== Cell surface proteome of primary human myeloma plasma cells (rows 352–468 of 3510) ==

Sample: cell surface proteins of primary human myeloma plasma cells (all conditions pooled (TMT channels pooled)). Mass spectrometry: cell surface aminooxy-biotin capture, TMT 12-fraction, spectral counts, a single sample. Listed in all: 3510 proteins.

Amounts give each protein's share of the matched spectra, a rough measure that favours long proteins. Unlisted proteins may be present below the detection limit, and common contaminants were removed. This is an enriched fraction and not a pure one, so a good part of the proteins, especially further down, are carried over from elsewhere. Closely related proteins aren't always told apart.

CLPTM1L Lipid scramblase CLPTM1L; 580 ppm, known location: endoplasmic reticulum
F11R Junctional adhesion molecule A; 570 ppm, known location: cell junction and tight junction
DENND3 DENN domain-containing protein 3; 570 ppm, known location: cytoplasm
MYO1D Unconventional myosin-Id; 570 ppm, known location: cytoplasm and perikaryon
GART Trifunctional purine biosynthetic protein adenosine-3; 570 ppm
HM13 Signal peptide peptidase; 570 ppm, known location: endoplasmic reticulum and membrane
ITPR2 Inositol 1,4,5-trisphosphate-gated calcium channel ITPR2; 570 ppm, known location: endoplasmic reticulum and cytoplasmic vesicle
ITGA8 Integrin alpha-8; 570 ppm, known location: membrane and cell membrane
SLAMF1 Signaling lymphocytic activation molecule; 570 ppm, known location: cell membrane and secreted
IGHG1 Immunoglobulin heavy constant gamma 1; 570 ppm, known location: secreted and cell membrane
THRAP3 Thyroid hormone receptor-associated protein 3; 570 ppm, known location: nucleus and nucleoplasm
GARS1 Glycine--tRNA ligase; 570 ppm, known location: cytoplasm and cell projection
ITGA2 Integrin alpha-2; 570 ppm, known location: membrane
EZR Ezrin; 570 ppm, known location: apical cell membrane and cell projection
DKC1 H/ACA ribonucleoprotein complex subunit DKC1; 570 ppm, known location: nucleus and nucleolus
P2RX7 P2X purinoceptor 7; 570 ppm, known location: cell membrane
OSBPL8 Oxysterol-binding protein-related protein 8; 570 ppm, known location: endoplasmic reticulum and nucleus
ATP8B2 Phospholipid-transporting ATPase ID; 570 ppm, known location: cell membrane and endoplasmic reticulum
STAT1 Signal transducer and activator of transcription 1-alpha/beta; 570 ppm, known location: cytoplasm and nucleus
IVL Involucrin; 570 ppm, known location: cytoplasm
RPS3 Small ribosomal subunit protein uS3; 550 ppm, known location: cytoplasm and nucleus
TGOLN2 Trans-Golgi network integral membrane protein 2; 550 ppm, known location: cell membrane and Golgi
TMC8 Transmembrane channel-like protein 8; 550 ppm, known location: endoplasmic reticulum and Golgi
ST14 Suppressor of tumorigenicity 14 protein; 550 ppm, known location: membrane
GNB1 Guanine nucleotide-binding protein G(I)/G(S)/G(T) subunit beta-1; 550 ppm
ARHGEF1 Rho guanine nucleotide exchange factor 1; 550 ppm, known location: cytoplasm and membrane
EPB41 Protein 4.1; 550 ppm, known location: cytoplasm and cytoskeleton
IFNAR1 Interferon alpha/beta receptor 1; 550 ppm, known location: cell membrane and late endosome
C3 Complement C3; 550 ppm, known location: secreted and cell surface
STIP1 Stress-induced-phosphoprotein 1; 550 ppm, known location: cytoplasm and nucleus
AP2B1 AP-2 complex subunit beta; 550 ppm, known location: cell membrane and membrane
SKIC3 Superkiller complex protein 3; 550 ppm, known location: cytoplasm and nucleus
PTK2B Protein-tyrosine kinase 2-beta; 550 ppm, known location: cytoplasm and perinuclear region
JAG1 Protein jagged-1; 550 ppm, known location: membrane and cell membrane
CCT7 T-complex protein 1 subunit eta; 550 ppm, known location: cytoplasm
OSBP Oxysterol-binding protein 1; 550 ppm, known location: cytoplasm and cytosol
ALDOA Fructose-bisphosphate aldolase A; 550 ppm, known location: cytoplasm and myofibril
OPA1 Dynamin-like GTPase OPA1, mitochondrial; 550 ppm, known location: mitochondrion
KIF13B Kinesin-like protein KIF13B; 530 ppm, known location: cytoplasm and cytoskeleton
CD74 HLA class II histocompatibility antigen gamma chain; 530 ppm, known location: cell membrane and endoplasmic reticulum
S100A8 Protein S100-A8; 530 ppm, known location: secreted and cytoplasm
USP24 Ubiquitin carboxyl-terminal hydrolase 24; 530 ppm
EIF4A1 Eukaryotic initiation factor 4A-I; 530 ppm, known location: cytoplasm and perinuclear region
IARS2 Isoleucine--tRNA ligase, mitochondrial; 530 ppm, known location: mitochondrion
CNTNAP1 Contactin-associated protein 1; 530 ppm, known location: membrane and cell junction
ERO1A ERO1-like protein alpha; 530 ppm, known location: endoplasmic reticulum and Golgi
TES Testin; 530 ppm, known location: cytoplasm and cell junction
EIF3A Eukaryotic translation initiation factor 3 subunit A; 520 ppm, known location: cytoplasm
SLC38A2 Sodium-coupled neutral amino acid symporter 2; 520 ppm, known location: cell membrane
HSPA1B Heat shock 70 kDa protein 1B; 520 ppm, known location: cytoplasm and cytoskeleton
VAV1 Proto-oncogene vav; 520 ppm
GPRIN3 G protein-regulated inducer of neurite outgrowth 3; 520 ppm
PLXNA3 Plexin-A3; 520 ppm, known location: cell membrane
TNPO1 Transportin-1; 520 ppm, known location: cytoplasm and nucleus
FGB Fibrinogen beta chain; 520 ppm, known location: secreted
IPO7 Importin-7; 520 ppm, known location: cytoplasm and nucleus
FLNB Filamin-B; 500 ppm, known location: cytoplasm and cell cortex
LAX1 Lymphocyte transmembrane adapter 1; 500 ppm, known location: cell membrane
IL27RA Interleukin-27 receptor subunit alpha; 500 ppm, known location: membrane
EEF1G Elongation factor 1-gamma; 500 ppm
SLC12A4 Solute carrier family 12 member 4; 500 ppm, known location: cell membrane
BCAP31 B-cell receptor-associated protein 31; 500 ppm, known location: endoplasmic reticulum
NT5E 5'-nucleotidase; 500 ppm, known location: cell membrane
CD28 T-cell-specific surface glycoprotein CD28; 500 ppm, known location: cell membrane and cell surface
S100A9 Protein S100-A9; 500 ppm, known location: secreted and cytoplasm
SLC5A6 Sodium-dependent multivitamin transporter; 500 ppm, known location: cell membrane and apical cell membrane
ESYT1 Extended synaptotagmin-1; 500 ppm, known location: endoplasmic reticulum and cell membrane
DDOST Dolichyl-diphosphooligosaccharide--protein glycosyltransferase 48 kDa subunit; 500 ppm, known location: endoplasmic reticulum
CPT1A Carnitine O-palmitoyltransferase 1, liver isoform; 500 ppm, known location: mitochondrion
SFN 14-3-3 protein sigma; 490 ppm, known location: cytoplasm and nucleus
ACO2 Aconitate hydratase, mitochondrial; 490 ppm, known location: mitochondrion
ERBIN Erbin; 490 ppm, known location: cell junction and hemidesmosome
EXOC4 Exocyst complex component 4; 490 ppm, known location: midbody and midbody ring
CAPN2 Calpain-2 catalytic subunit; 490 ppm, known location: cytoplasm and cell membrane
NSF Vesicle-fusing ATPase; 490 ppm, known location: cytoplasm
EPPK1 Epiplakin; 490 ppm, known location: cytoplasm and cytoskeleton
ATP6V0A1 V-type proton ATPase 116 kDa subunit a 1; 490 ppm, known location: cytoplasmic vesicle and clathrin-coated vesicle membrane
CLPTM1 Putative lipid scramblase CLPTM1; 490 ppm, known location: membrane
PRDX1 Peroxiredoxin-1; 490 ppm, known location: cytoplasm and melanosome
SEMA7A Semaphorin-7A; 490 ppm, known location: cell membrane
MGAT2 Alpha-1,6-mannosyl-glycoprotein 2-beta-N-acetylglucosaminyltransferase; 490 ppm, known location: Golgi
TMC6 Transmembrane channel-like protein 6; 490 ppm, known location: endoplasmic reticulum and Golgi
PDIA6 Protein disulfide-isomerase A6; 490 ppm, known location: endoplasmic reticulum and cell membrane
ARHGEF12 Rho guanine nucleotide exchange factor 12; 490 ppm, known location: cytoplasm and membrane
DNAJC1 DnaJ homolog subfamily C member 1; 490 ppm, known location: endoplasmic reticulum and nucleus
ATM Serine-protein kinase ATM; 490 ppm, known location: nucleus and cytoplasmic vesicle
P2RX1 P2X purinoceptor 1; 490 ppm, known location: cell membrane
ACADVL Very long-chain specific acyl-CoA dehydrogenase, mitochondrial; 470 ppm, known location: mitochondrion
SUCLG2 Succinate--CoA ligase [GDP-forming] subunit beta, mitochondrial; 470 ppm, known location: mitochondrion
DOCK9 Dedicator of cytokinesis protein 9; 470 ppm, known location: endomembrane system
CD63 CD63 antigen; 470 ppm, known location: cell membrane and lysosome
AP2A1 AP-2 complex subunit alpha-1; 470 ppm, known location: cell membrane and membrane
SRPRA Signal recognition particle receptor subunit alpha; 470 ppm, known location: endoplasmic reticulum
GRK6 G protein-coupled receptor kinase 6; 470 ppm, known location: membrane
ATP11B Phospholipid-transporting ATPase IF; 470 ppm, known location: recycling endosome membrane and early endosome
HSD17B4 Peroxisomal multifunctional enzyme type 2; 470 ppm, known location: peroxisome
IPO9 Importin-9; 470 ppm, known location: cytoplasm and nucleus
PPIB Peptidyl-prolyl cis-trans isomerase B; 470 ppm, known location: virion and endoplasmic reticulum
RARS1 Arginine--tRNA ligase, cytoplasmic; 470 ppm, known location: cytoplasm and cytosol
CASK Peripheral plasma membrane protein CASK; 470 ppm, known location: nucleus and cytoplasm
MON2 Protein MON2 homolog; 470 ppm, known location: early endosome membrane
SIGLEC1 Sialoadhesin; 460 ppm, known location: cell membrane and secreted
SLC29A1 Equilibrative nucleoside transporter 1; 460 ppm, known location: basolateral cell membrane and apical cell membrane
UNC45A Protein unc-45 homolog A; 460 ppm, known location: cytoplasm and perinuclear region
PLXND1 Plexin-D1; 460 ppm, known location: cell membrane and cell projection
PSME1 Proteasome activator complex subunit 1; 460 ppm
YWHAQ 14-3-3 protein theta; 460 ppm, known location: cytoplasm
XRCC5 X-ray repair cross-complementing protein 5; 460 ppm, known location: nucleus and nucleolus
LTF Lactotransferrin; 460 ppm, known location: secreted and cytoplasmic granule
SEC31A Protein transport protein Sec31A; 460 ppm, known location: cytoplasm and cytoplasmic vesicle
PCYOX1 Prenylcysteine oxidase 1; 460 ppm, known location: lysosome
TPP2 Tripeptidyl-peptidase 2; 460 ppm, known location: cytoplasm and nucleus
ICAM2 Intercellular adhesion molecule 2; 460 ppm, known location: membrane and cell projection
SEMA4B Semaphorin-4B; 460 ppm, known location: membrane
TMEM94 Transmembrane protein 94; 460 ppm, known location: endoplasmic reticulum
FERMT3 Fermitin family homolog 3; 460 ppm, known location: cell projection and podosome
SQOR Sulfide:quinone oxidoreductase, mitochondrial; 460 ppm, known location: mitochondrion